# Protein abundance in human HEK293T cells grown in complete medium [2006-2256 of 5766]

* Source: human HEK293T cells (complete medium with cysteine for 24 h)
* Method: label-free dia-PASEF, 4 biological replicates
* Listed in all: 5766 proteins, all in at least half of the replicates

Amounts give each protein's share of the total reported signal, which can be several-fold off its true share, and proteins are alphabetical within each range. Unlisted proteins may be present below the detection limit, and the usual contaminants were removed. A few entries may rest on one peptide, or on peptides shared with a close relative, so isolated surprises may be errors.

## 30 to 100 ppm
* AAGAB
* ACTR1A
* ACTR2
* ADNP
* AGA
* AGK
* AIMP2
* AIP
* ANK3
* ANKRD54
* AP1B1
* APMAP
* ARAF
* ARF4
* ARPC5L
* ATF7
* ATG9A
* ATP1B1
* ATP6AP1
* ATP6V1B2
* ATP6V1E1
* ATXN10
* BCL7B
* BLM
* BYSL
* C1orf50
* C9orf40
* CAD
* CCDC174
* CCDC25
* CCDC50
* CD320
* CD99
* CDCA3
* CELF1
* CENPE
* CHAF1B
* CHCHD6
* CHCHD7
* CHD4
* CHD8
* CHLSN
* CIAO1
* CIR1
* CLGN
* COBLL1
* COTL1
* CPSF7
* CS
* CUL4B
* CUX1
* CXADR
* CYB5B
* CYRIB
* DDRGK1
* DHFR
* DIAPH1
* DNAJB6
* DNAJC11
* DYNC1LI2
* ECI1
* EHMT2
* EIF3L
* EIF4EBP2
* ENO2
* ESD
* ETF1
* EXOSC7
* FAF1
* FAM114A2
* FBN2
* FEZ2
* FLNC
* FLOT1
* FOXJ3
* FOXK2
* GAA
* GABARAPL2
* GATA6
* GATD1
* GCN1
* GFM1
* GGCT
* GINS2
* GLA
* GNAI3
* GOLM2
* GPBP1L1
* GTF3C2
* GTPBP1
* HABP4
* HAT1
* HEBP1
* HELZ
* HOXB9
* HSCB
* HSD17B10
* HSDL2
* KARS1
* KCTD12
* KIAA0319L
* KIAA1191
* KIF2C
* KMT2A
* KMT2D
* KPNA6
* KRT8
* KTI12
* LENG1
* LNPK
* LRRC47
* MAD2L1
* MAGOH
* MAGT1
* MAML1
* MAP7D1
* MAP7D2
* MED11
* MED22
* MIA2
* MICAL3
* MPI
* MRI1
* MRPL34
* MRPS18A
* MRPS18C
* MRPS23
* MRTFB
* MTFR1L
* MTREX
* NARS1
* NCOA6
* NDUFAF4
* NDUFB1
* NECTIN2
* NMT1
* NPC1
* NRGN
* NSDHL
* NUP107
* NUP205
* OSTM1
* PAFAH1B1
* PAG1
* PAIP2B
* PAPSS1
* PATJ
* PAXX
* PCBD2
* PCNT
* PDCD10
* PDCD4
* PDHB
* PDS5A
* PEX5
* PFKL
* PHF10
* PHF8
* PJA1
* PLPBP
* PLRG1
* POLD3
* POLR2K
* PPID
* PPIL4
* PPM1A
* PPP1CC
* PPP1R14C
* PPP2CA
* PPP2CB
* PPP4R3A
* PRPF4
* PRR12
* PSMB3
* PSMB5
* PSMD13
* PUS7
* RAB21
* RAI1
* RAI14
* RALY
* RBM34
* REEP5
* REPS1
* RFLNB
* RFXAP
* RILPL1
* RNF169
* RNF20
* ROCK2
* RPL13A
* RPL14
* RPL15
* RPL35
* RTF2
* SAE1
* SAP30
* SATB2
* SEC23IP
* SEC24A
* SEC61G
* SEC63
* SEPTIN2
* SLC29A1
* SMC4
* SNX18
* SNX2
* SP3
* SRFBP1
* SRPRB
* SRSF8
* STRBP
* STX6
* SUCLG1
* SUPT16H
* SUPT6H
* SUPV3L1
* SYNGR2
* SYNJ1
* TASOR2
* TLE3
* TM9SF2
* TMX3
* TNPO1
* TNRC6B
* TOM1L2
* TOMM6
* TPP2
* TRAFD1
* TRMT10C
* TRMT1L
* TUBB2A
* TUBG1
* TXNRD1
* UBE2C
* UBR4
* UCHL5
* UGGT1
* UNC45A
* USP15
* USP5
* USP8
* VPS37C
* WDR55
* WRAP53
* XRCC4
* YME1L1
* YTHDC1
* YY2
* ZEB1
* ZNF787